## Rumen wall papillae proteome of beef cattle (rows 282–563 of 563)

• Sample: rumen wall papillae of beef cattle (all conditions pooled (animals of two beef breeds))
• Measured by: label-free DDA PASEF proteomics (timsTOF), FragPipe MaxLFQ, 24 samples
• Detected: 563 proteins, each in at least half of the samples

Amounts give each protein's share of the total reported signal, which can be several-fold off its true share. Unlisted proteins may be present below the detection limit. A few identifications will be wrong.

| rank | gene | name | abundance (ppm) | detected in |
| --- | --- | --- | --- | --- |
| 282 | HPD | 4-hydroxyphenylpyruvate dioxygenase | 380 | 23/24 |
| 283 | ACSM1 | Acyl-coenzyme A synthetase ACSM1, mitochondrial | 380 | 22/24 |
| 284 | HAPLN1 | Hyaluronan and proteoglycan link protein 1 | 380 | 19/24 |
| 285 | LTA4H | Leukotriene A-4 hydrolase | 380 | 22/24 |
| 286 | FAHD1 | Oxaloacetate tautomerase FAHD1, mitochondrial | 380 | 20/24 |
| 287 | PIP | Prolactin-inducible protein homolog | 380 | 19/24 |
| 288 | STMN1 | Stathmin | 380 | 20/24 |
| 289 | REXO2 | Oligoribonuclease, mitochondrial | 370 | 22/24 |
| 290 | CAPZA1 | F-actin-capping protein subunit alpha-1 | 370 | 23/24 |
| 291 | LSM8 | U6 snRNA-associated Sm-like protein LSm8 | 370 | 20/24 |
| 292 | VNN1 | Pantetheinase | 370 | 22/24 |
| 293 | XDH | Xanthine dehydrogenase/oxidase | 370 | 24/24 |
| 294 | PDXK | Pyridoxal kinase | 370 | 21/24 |
| 295 | SERPINA3-3 | Serpin A3-3 | 370 | 18/24 |
| 296 | MIX23 | Protein MIX23 | 360 | 19/24 |
| 297 | ENPP4 | Bis(5'-adenosyl)-triphosphatase ENPP4 | 360 | 20/24 |
| 298 | PSMB4 | Proteasome subunit beta type-4 | 360 | 24/24 |
| 299 | NUCKS1 | Nuclear ubiquitous casein and cyclin-dependent kinase substrate 1 | 360 | 22/24 |
| 300 | GDI2 | Rab GDP dissociation inhibitor beta | 360 | 23/24 |
| 301 | UCHL3 | Ubiquitin carboxyl-terminal hydrolase isozyme L3 | 360 | 22/24 |
| 302 | HEXA | Beta-hexosaminidase subunit alpha | 350 | 18/24 |
| 303 | PFDN2 | Prefoldin subunit 2 | 350 | 20/24 |
| 304 | CYB5R3 | NADH-cytochrome b5 reductase 3 | 350 | 22/24 |
| 305 | TUBB4B | Tubulin beta-4B chain | 340 | 20/24 |
| 306 | PDHA1 | Pyruvate dehydrogenase E1 component subunit alpha, somatic form, mitochondrial | 340 | 21/24 |
| 307 | CFDP2 | Craniofacial development protein 2 | 340 | 21/24 |
| 308 | FKBP4 | Peptidyl-prolyl cis-trans isomerase FKBP4 | 340 | 21/24 |
| 309 | LGALS1 | Galectin-1 | 330 | 20/24 |
| 310 | BANF1 | Barrier-to-autointegration factor | 330 | 21/24 |
| 311 | RNASE4 | Ribonuclease 4 | 330 | 20/24 |
| 312 | QDPR | Dihydropteridine reductase | 330 | 24/24 |
| 313 | PGLYRP1 | Peptidoglycan recognition protein 1 | 320 | 21/24 |
| 314 | FBP2 | Fructose-1,6-bisphosphatase isozyme 2 | 320 | 22/24 |
| 315 | APRT | Adenine phosphoribosyltransferase | 320 | 24/24 |
| 316 | IDI1 | Isopentenyl-diphosphate Delta-isomerase 1 | 320 | 23/24 |
| 317 | BLVRB | Flavin reductase (NADPH) | 320 | 20/24 |
| 318 | PPP1R7 | Protein phosphatase 1 regulatory subunit 7 | 310 | 21/24 |
| 319 | SCP2 | Sterol carrier protein 2 | 310 | 23/24 |
| 320 | DDAH2 | Putative hydrolase DDAH2 | 310 | 21/24 |
| 321 | CFB | Complement factor B | 310 | 22/24 |
| 322 | RANBP1 | Ran-specific GTPase-activating protein | 310 | 20/24 |
| 323 | PGM1 | Phosphoglucomutase-1 | 310 | 24/24 |
| 324 | CNPY4 | Protein canopy homolog 4 | 300 | 19/24 |
| 325 | PSMA6 | Proteasome subunit alpha type-6 | 300 | 22/24 |
| 326 | MYDGF | Myeloid-derived growth factor | 300 | 21/24 |
| 327 | RBP1 | Retinol-binding protein 1 | 300 | 21/24 |
| 328 | ARSA | Arylsulfatase A | 300 | 21/24 |
| 329 | CYB5A | Cytochrome b5 | 300 | 19/24 |
| 330 | PSPH | Phosphoserine phosphatase | 300 | 20/24 |
| 331 | ANXA6 | Annexin A6 | 290 | 23/24 |
| 332 | ARG1 | Arginase-1 | 290 | 20/24 |
| 333 | S100B | Protein S100-B | 290 | 19/24 |
| 334 | SERPINF1 | Pigment epithelium-derived factor | 290 | 22/24 |
| 335 | MFGE8 | Lactadherin | 290 | 20/24 |
| 336 | SRSF1 | Serine/arginine-rich splicing factor 1 | 290 | 21/24 |
| 337 | ALDOB | Fructose-bisphosphate aldolase B | 290 | 17/24 |
| 338 | EEF2 | Elongation factor 2 | 280 | 24/24 |
| 339 | TPMT | Thiopurine S-methyltransferase | 280 | 21/24 |
| 340 | HNRNPK | Heterogeneous nuclear ribonucleoprotein K | 280 | 20/24 |
| 341 | CATHL4 | Cathelicidin-4 | 280 | 12/24 |
| 342 | RAD23B | UV excision repair protein RAD23 homolog B | 280 | 19/24 |
| 343 | PSMA1 | Proteasome subunit alpha type-1 | 280 | 22/24 |
| 344 | ANXA3 | Annexin A3 | 270 | 22/24 |
| 345 | SH3GL1 | Endophilin-A2 | 270 | 18/24 |
| 346 | PSMB2 | Proteasome subunit beta type-2 | 270 | 24/24 |
| 347 | TPM1 | Tropomyosin alpha-1 chain | 260 | 19/24 |
| 348 | MSN | Moesin | 260 | 20/24 |
| 349 | EIF4A1 | Eukaryotic initiation factor 4A-I | 260 | 22/24 |
| 350 | PSMB1 | Proteasome subunit beta type-1 | 260 | 24/24 |
| 351 | ERP29 | Endoplasmic reticulum resident protein 29 | 260 | 21/24 |
| 352 | TGFBI | Transforming growth factor-beta-induced protein ig-h3 | 260 | 22/24 |
| 353 | SMPDL3A | Cyclic GMP-AMP phosphodiesterase SMPDL3A | 260 | 20/24 |
| 354 | HINT1 | Adenosine 5'-monophosphoramidase HINT1 | 260 | 19/24 |
| 355 | EDF1 | Endothelial differentiation-related factor 1 | 260 | 18/24 |
| 356 | PSMB6 | Proteasome subunit beta type-6 | 260 | 18/24 |
| 357 | GGCT | Gamma-glutamylcyclotransferase | 250 | 20/24 |
| 358 | HSPH1 | Heat shock protein 105 kDa | 250 | 21/24 |
| 359 | NIT2 | Omega-amidase NIT2 | 250 | 21/24 |
| 360 | PAFAH1B3 | Platelet-activating factor acetylhydrolase IB subunit alpha1 | 250 | 21/24 |
| 361 | RPLP2 | Large ribosomal subunit protein P2 | 250 | 20/24 |
| 362 | dbD3 | Isotricha.intestinalis.SAG3.g28704.t1 | 250 | 19/24 |
| 363 | Ento_g2998.t1 |  | 240 | 21/24 |
| 364 | RHOA | Transforming protein RhoA | 240 | 19/24 |
| 365 | LSM3 | U6 snRNA-associated Sm-like protein LSm3 | 240 | 18/24 |
| 366 | CMPK1 | UMP-CMP kinase | 240 | 21/24 |
| 367 | CS | Citrate synthase, mitochondrial | 240 | 23/24 |
| 368 | NAP1L4 | Nucleosome assembly protein 1-like 4 | 240 | 19/24 |
| 369 | UBE2L3 | Ubiquitin-conjugating enzyme E2 L3 | 240 | 16/24 |
| 370 | COX4I1 | Cytochrome c oxidase subunit 4 isoform 1, mitochondrial | 230 | 18/24 |
| 371 | GRPEL1 | GrpE protein homolog 1, mitochondrial | 230 | 19/24 |
| 372 | VDAC1 | Non-selective voltage-gated ion channel VDAC1 | 220 | 22/24 |
| 373 | THOP1 | Thimet oligopeptidase | 220 | 24/24 |
| 374 | PDCD5 | Programmed cell death protein 5 | 220 | 18/24 |
| 375 | GPC1 | Glypican-1 | 220 | 19/24 |
| 376 | PYGL | Glycogen phosphorylase, liver form | 220 | 24/24 |
| 377 | ATP6V1G1 | V-type proton ATPase subunit G 1 | 220 | 20/24 |
| 378 | METAP2 | Methionine aminopeptidase 2 | 220 | 17/24 |
| 379 | ITIH1 | Inter-alpha-trypsin inhibitor heavy chain H1 | 220 | 19/24 |
| 380 | SORD | Sorbitol dehydrogenase | 210 | 21/24 |
| 381 | GSN | Gelsolin | 210 | 22/24 |
| 382 | TUFM | Elongation factor Tu, mitochondrial | 210 | 20/24 |
| 383 | HARS1 | Histidine--tRNA ligase, cytoplasmic | 210 | 23/24 |
| 384 | APEX1 | DNA repair nuclease/redox regulator APEX1 | 210 | 19/24 |
| 385 | HAGH | Hydroxyacylglutathione hydrolase, mitochondrial | 210 | 24/24 |
| 386 | RBBP4 | Histone-binding protein RBBP4 | 210 | 21/24 |
| 387 | GNPDA1 | Glucosamine-6-phosphate deaminase 1 | 210 | 20/24 |
| 388 | APOA2 | Apolipoprotein A-II | 210 | 20/24 |
| 389 | AMBP | Protein AMBP | 210 | 20/24 |
| 390 | CETN2 | Centrin-2 | 210 | 21/24 |
| 391 | SDHA | Succinate dehydrogenase [ubiquinone] flavoprotein subunit, mitochondrial | 210 | 22/24 |
| 392 | SKIC8 | Superkiller complex protein 8 | 200 | 19/24 |
| 393 | KRT8 | Keratin, type II cytoskeletal 8 | 200 | 20/24 |
| 394 | C3 | Complement C3 | 200 | 24/24 |
| 395 | PSMB5 | Proteasome subunit beta type-5 | 200 | 22/24 |
| 396 | IDH2 | Isocitrate dehydrogenase [NADP], mitochondrial | 200 | 23/24 |
| 397 | MAOB | Amine oxidase [flavin-containing] B | 200 | 22/24 |
| 398 | IMPA1 | Inositol monophosphatase 1 | 200 | 16/24 |
| 399 | TMA7 | Translation machinery-associated protein 7 | 190 | 20/24 |
| 400 | MRRF | Ribosome-recycling factor, mitochondrial | 190 | 17/24 |
| 401 | GBA1 | Lysosomal acid glucosylceramidase | 190 | 21/24 |
| 402 | PRP4K | Serine/threonine-protein kinase PRP4 homolog | 180 | 14/24 |
| 403 | PLS3 | Plastin-3 | 180 | 19/24 |
| 404 | MYH10 | Myosin-10 | 180 | 20/24 |
| 405 | PCCB | Propionyl-CoA carboxylase beta chain, mitochondrial | 180 | 20/24 |
| 406 | AMDHD1 | Probable imidazolonepropionase | 180 | 18/24 |
| 407 | AK1 | Adenylate kinase isoenzyme 1 | 180 | 19/24 |
| 408 | EIF1 | Eukaryotic translation initiation factor 1 | 180 | 18/24 |
| 409 | PHPT1 | 14 kDa phosphohistidine phosphatase | 180 | 19/24 |
| 410 | MAPRE1 | Microtubule-associated protein RP/EB family member 1 | 180 | 18/24 |
| 411 | A2M | Alpha-2-macroglobulin | 170 | 23/24 |
| 412 | ADHFE1 | Hydroxyacid-oxoacid transhydrogenase, mitochondrial | 170 | 17/24 |
| 413 | GALE | UDP-glucose 4-epimerase | 170 | 22/24 |
| 414 | OAT | Ornithine aminotransferase, mitochondrial | 170 | 22/24 |
| 415 | ASL | Argininosuccinate lyase | 170 | 24/24 |
| 416 | P52898 | Dihydrodiol dehydrogenase 3 | 170 | 16/24 |
| 417 | SRSF2 | Serine/arginine-rich splicing factor 2 | 170 | 18/24 |
| 418 | DHRS4 | Dehydrogenase/reductase SDR family member 4 | 170 | 15/24 |
| 419 | HSP90AB1 | Heat shock protein HSP 90-beta | 170 | 21/24 |
| 420 | SGTA | Small glutamine-rich tetratricopeptide repeat-containing protein alpha | 170 | 18/24 |
| 421 | FDPS | Farnesyl pyrophosphate synthase | 170 | 15/24 |
| 422 | EIF3J | Eukaryotic translation initiation factor 3 subunit J | 170 | 19/24 |
| 423 | VCP | Transitional endoplasmic reticulum ATPase | 160 | 22/24 |
| 424 | CA4 | Carbonic anhydrase 4 | 160 | 17/24 |
| 425 | GPD1 | Glycerol-3-phosphate dehydrogenase [NAD(+)], cytoplasmic | 160 | 17/24 |
| 426 | DCTN2 | Dynactin subunit 2 | 160 | 14/24 |
| 427 | BTF3L4 | Transcription factor BTF3 homolog 4 | 160 | 15/24 |
| 428 | PFDN1 | Prefoldin subunit 1 | 160 | 18/24 |
| 429 | LSM5 | U6 snRNA-associated Sm-like protein LSm5 | 160 | 19/24 |
| 430 | REEP5 | Receptor expression-enhancing protein 5 | 160 | 18/24 |
| 431 | CATHL2 | Cathelicidin-2 | 160 | 15/24 |
| 432 | PCBD1 | Pterin-4-alpha-carbinolamine dehydratase | 160 | 20/24 |
| 433 | EEF1B | Elongation factor 1-beta | 160 | 16/24 |
| 434 | HADHB | Trifunctional enzyme subunit beta, mitochondrial | 150 | 18/24 |
| 435 | ENDOU | Uridylate-specific endoribonuclease | 150 | 19/24 |
| 436 | CRYGS | Gamma-crystallin S | 150 | 18/24 |
| 437 | EEF1G | Elongation factor 1-gamma | 150 | 21/24 |
| 438 | SERPINB8 | Serpin B8 | 150 | 21/24 |
| 439 | EIF2S2 | Eukaryotic translation initiation factor 2 subunit 2 | 150 | 17/24 |
| 440 | GLRX | Glutaredoxin-1 | 150 | 16/24 |
| 441 | MSRA | Mitochondrial peptide methionine sulfoxide reductase | 150 | 19/24 |
| 442 | BCKDHB | 2-oxoisovalerate dehydrogenase subunit beta, mitochondrial | 150 | 23/24 |
| 443 | LHPP | Phospholysine phosphohistidine inorganic pyrophosphate phosphatase | 150 | 23/24 |
| 444 | QNG1 | Queuosine 5'-phosphate N-glycosylase/hydrolase | 150 | 20/24 |
| 445 | GLYAT | Glycine N-acyltransferase | 150 | 16/24 |
| 446 | DDAH1 | N(G),N(G)-dimethylarginine dimethylaminohydrolase 1 | 150 | 16/24 |
| 447 | ENPP3 | Ectonucleotide pyrophosphatase/phosphodiesterase family member 3 | 150 | 17/24 |
| 448 | CNPY3 | Protein canopy homolog 3 | 150 | 17/24 |
| 449 | GCDH | Glutaryl-CoA dehydrogenase, mitochondrial | 150 | 18/24 |
| 450 | CAPZA2 | F-actin-capping protein subunit alpha-2 | 140 | 17/24 |
| 451 | BCKDHA | 2-oxoisovalerate dehydrogenase subunit alpha, mitochondrial | 140 | 20/24 |
| 452 | AGXT2 | Alanine--glyoxylate aminotransferase 2, mitochondrial | 140 | 16/24 |
| 453 | S100A1 | Protein S100-A1 | 140 | 16/24 |
| 454 | PPT1 | Palmitoyl-protein thioesterase 1 | 140 | 17/24 |
| 455 | ALAD | Delta-aminolevulinic acid dehydratase | 140 | 19/24 |
| 456 | MTARC2 | Mitochondrial amidoxime reducing component 2 | 140 | 16/24 |
| 457 | MRPL12 | Large ribosomal subunit protein bL12m | 130 | 16/24 |
| 458 | GK | Glycerol kinase | 130 | 16/24 |
| 459 | KRT78 | Keratin, type II cytoskeletal 78 | 130 | 16/24 |
| 460 | APOH | Beta-2-glycoprotein 1 | 130 | 16/24 |
| 461 | SH3BGRL | Adapter SH3BGRL | 130 | 13/24 |
| 462 | CAPRIN1 | Caprin-1 | 130 | 17/24 |
| 463 | ALDH8A1 | 2-aminomuconic semialdehyde dehydrogenase | 130 | 18/24 |
| 464 | RSU1 | Ras suppressor protein 1 | 130 | 15/24 |
| 465 | UBE2V2 | Ubiquitin-conjugating enzyme E2 variant 2 | 130 | 17/24 |
| 466 | CRYL1 | Lambda-crystallin homolog | 130 | 17/24 |
| 467 | APOE | Apolipoprotein E | 130 | 17/24 |
| 468 | PPP2R1A | Serine/threonine-protein phosphatase 2A 65 kDa regulatory subunit A alpha isoform | 130 | 15/24 |
| 469 | PMPCA | Mitochondrial-processing peptidase subunit alpha | 120 | 20/24 |
| 470 | CATHL1 | Cathelicidin-1 | 120 | 15/24 |
| 471 | WDR1 | WD repeat-containing protein 1 | 120 | 18/24 |
| 472 | H2AZ2 | Histone H2A.V | 120 | 14/24 |
| 473 | DPYD | Dihydropyrimidine dehydrogenase [NADP(+)] | 120 | 17/24 |
| 474 | GCHFR | GTP cyclohydrolase 1 feedback regulatory protein | 120 | 15/24 |
| 475 | DCXR | L-xylulose reductase | 120 | 24/24 |
| 476 | TCEA1 | Transcription elongation factor A protein 1 | 120 | 18/24 |
| 477 | ACP1 | Low molecular weight phosphotyrosine protein phosphatase | 120 | 17/24 |
| 478 | TFAM | Transcription factor A, mitochondrial | 120 | 13/24 |
| 479 | ARMT1 | Damage-control phosphatase ARMT1 | 120 | 13/24 |
| 480 | NAPRT | Nicotinate phosphoribosyltransferase | 120 | 20/24 |
| 481 | STRAP | Serine-threonine kinase receptor-associated protein | 120 | 16/24 |
| 482 | PSIP1 | PC4 and SFRS1-interacting protein | 110 | 17/24 |
| 483 | CLEC3B | Tetranectin | 110 | 14/24 |
| 484 | PRKCSH | Glucosidase 2 subunit beta | 110 | 15/24 |
| 485 | YARS1 | Tyrosine--tRNA ligase, cytoplasmic | 110 | 16/24 |
| 486 | RPS12 | Small ribosomal subunit protein eS12 | 110 | 17/24 |
| 487 | AZGP1 | Zinc-alpha-2-glycoprotein | 110 | 16/24 |
| 488 | PROCR | Endothelial protein C receptor | 110 | 16/24 |
| 489 | NMRAL1 | NmrA-like family domain-containing protein 1 | 110 | 16/24 |
| 490 | CLU | Clusterin | 110 | 14/24 |
| 491 | DTD1 | D-aminoacyl-tRNA deacylase 1 | 110 | 16/24 |
| 492 | UQCRC2 | Cytochrome b-c1 complex subunit 2, mitochondrial | 110 | 16/24 |
| 493 | RCN3 | Reticulocalbin-3 | 110 | 13/24 |
| 494 | WARS1 | Tryptophan--tRNA ligase, cytoplasmic | 100 | 16/24 |
| 495 | SHMT2 | Serine hydroxymethyltransferase, mitochondrial | 100 | 17/24 |
| 496 | AFM | Afamin | 100 | 14/24 |
| 497 | ALDH6A1 | Methylmalonate-semialdehyde/malonate-semialdehyde dehydrogenase [acylating], mitochondrial | 100 | 13/24 |
| 498 | dbF2 | DGLPCKBB_01196 Periplasmic nitrate reductase | 100 | 15/24 |
| 499 | DHPS | Deoxyhypusine synthase | 100 | 16/24 |
| 500 | CAPNS1 | Calpain small subunit 1 | 99 | 13/24 |
| 501 | MPI | Mannose-6-phosphate isomerase | 98 | 13/24 |
| 502 | EEF1D | Elongation factor 1-delta | 97 | 14/24 |
| 503 | Q8HZJ8 | 11-beta-hydroxysteroid dehydrogenase 1 | 97 | 22/24 |
| 504 | PBLD | Phenazine biosynthesis-like domain-containing protein | 97 | 13/24 |
| 505 | RPL38 | Large ribosomal subunit protein eL38 | 96 | 15/24 |
| 506 | USO1 | General vesicular transport factor p115 | 94 | 15/24 |
| 507 | ISCA2 | Iron-sulfur cluster assembly 2 homolog, mitochondrial | 93 | 14/24 |
| 508 | PLPBP | Pyridoxal phosphate homeostasis protein | 92 | 15/24 |
| 509 | CCDC124 | Coiled-coil domain-containing protein 124 | 92 | 15/24 |
| 510 | Q2KIX7 | Protein HP-25 homolog 1 | 90 | 13/24 |
| 511 | HEBP1 | Heme-binding protein 1 | 89 | 14/24 |
| 512 | ADSS2 | Adenylosuccinate synthetase isozyme 2 | 88 | 14/24 |
| 513 | LANCL1 | Glutathione S-transferase LANCL1 | 87 | 15/24 |
| 514 | OLA1 | Obg-like ATPase 1 | 87 | 12/24 |
| 515 | CD9 | CD9 antigen | 87 | 14/24 |
| 516 | C9 | Complement component C9 | 86 | 13/24 |
| 517 | FRRS1 | Ferric-chelate reductase 1 | 86 | 13/24 |
| 518 | APMAP | Adipocyte plasma membrane-associated protein | 85 | 12/24 |
| 519 | DENR | Density-regulated protein | 84 | 15/24 |
| 520 | TPM2 | Tropomyosin beta chain | 83 | 13/24 |
| 521 | UBA1 | Ubiquitin-like modifier-activating enzyme 1 | 83 | 15/24 |
| 522 | XPNPEP1 | Xaa-Pro aminopeptidase 1 | 83 | 14/24 |
| 523 | ACTR3 | Actin-related protein 3 | 82 | 14/24 |
| 524 | FKBP1A | Peptidyl-prolyl cis-trans isomerase FKBP1A | 82 | 13/24 |
| 525 | SULT1A1 | Sulfotransferase 1A1 | 80 | 14/24 |
| 526 | ATP5ME | ATP synthase F(0) complex subunit e, mitochondrial | 80 | 12/24 |
| 527 | CHIA | Acidic mammalian chitinase | 79 | 12/24 |
| 528 | PTGES3 | Prostaglandin E synthase 3 | 76 | 14/24 |
| 529 | COPS4 | COP9 signalosome complex subunit 4 | 76 | 13/24 |
| 530 | PFDN4 | Prefoldin subunit 4 | 74 | 13/24 |
| 531 | APEH | Acylamino-acid-releasing enzyme | 73 | 14/24 |
| 532 | CD14 | Monocyte differentiation antigen CD14 | 73 | 17/24 |
| 533 | SNU13 | NHP2-like protein 1 | 72 | 15/24 |
| 534 | BCAM | Basal cell adhesion molecule | 70 | 13/24 |
| 535 | ICAM1 | Intercellular adhesion molecule 1 | 68 | 15/24 |
| 536 | GPT | Alanine aminotransferase 1 | 68 | 12/24 |
| 537 | CACYBP | Calcyclin-binding protein | 67 | 15/24 |
| 538 | PMPCB | Mitochondrial-processing peptidase subunit beta | 66 | 13/24 |
| 539 | ISOC2 | Isochorismatase domain-containing protein 2 | 66 | 15/24 |
| 540 | RABEPK | Rab9 effector protein with kelch motifs | 66 | 14/24 |
| 541 | GGH | Gamma-glutamyl hydrolase | 66 | 15/24 |
| 542 | LRRC59 | Leucine-rich repeat-containing protein 59 | 66 | 14/24 |
| 543 | SRSF6 | Serine/arginine-rich splicing factor 6 | 65 | 12/24 |
| 544 | PPP1CB | Serine/threonine-protein phosphatase PP1-beta catalytic subunit | 65 | 14/24 |
| 545 | PRCP | Lysosomal Pro-X carboxypeptidase | 65 | 14/24 |
| 546 | MGST3 | Glutathione S-transferase 3, mitochondrial | 64 | 14/24 |
| 547 | CA2 | Carbonic anhydrase 2 | 63 | 13/24 |
| 548 | CLTB | Clathrin light chain B | 61 | 12/24 |
| 549 | DSTN | Destrin | 60 | 13/24 |
| 550 | PFDN5 | Prefoldin subunit 5 | 60 | 12/24 |
| 551 | QPRT | Nicotinate-nucleotide pyrophosphorylase [carboxylating] | 59 | 12/24 |
| 552 | DPP4 | Dipeptidyl peptidase 4 | 58 | 13/24 |
| 553 | HSD17B6 | 17-beta-hydroxysteroid dehydrogenase type 6 | 58 | 12/24 |
| 554 | PFKL | ATP-dependent 6-phosphofructokinase, liver type | 57 | 14/24 |
| 555 | TMEM14C | Transmembrane protein 14C | 55 | 12/24 |
| 556 | DDB1 | DNA damage-binding protein 1 | 54 | 14/24 |
| 557 | BDH2 | Dehydrogenase/reductase SDR family member 6 | 53 | 12/24 |
| 558 | ABHD10 | Palmitoyl-protein thioesterase ABHD10, mitochondrial | 53 | 14/24 |
| 559 | NIF3L1 | NIF3-like protein 1 | 52 | 12/24 |
| 560 | SERPINA3-8 | Serpin A3-8 | 52 | 12/24 |
| 561 | GALK1 | Galactokinase | 42 | 13/24 |
| 562 | GMFB | Glia maturation factor beta | 39 | 12/24 |
| 563 | MEMO1 | Protein MEMO1 | 30 | 12/24 |